## EHD2, EH domain containing 2, Equus caballus

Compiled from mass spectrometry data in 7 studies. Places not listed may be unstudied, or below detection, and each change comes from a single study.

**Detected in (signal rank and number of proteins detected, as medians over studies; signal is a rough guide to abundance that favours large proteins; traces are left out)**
- superficial digital flexor tendon — no. 83 of 4600 (1 study)
- common digital extensor tendon — no. 79 of 3800 (1 study)
- deep digital flexor tendon — no. 87 of 3900 (1 study)
- articular cartilage — no. 190 of 3000 (1 study)
- myofibroblasts — no. 220 of 3200 (1 study)
- left atrium — no. 280 of 2800 (2 studies, 210 to 340)
- synovial fluid — no. 180 of 670 (1 study)
- left ventricle — no. 400 of 2700 (1 study)
- endometrium — no. 390 of 2000 (1 study)
- right atrium — no. 560 of 3000 (1 study)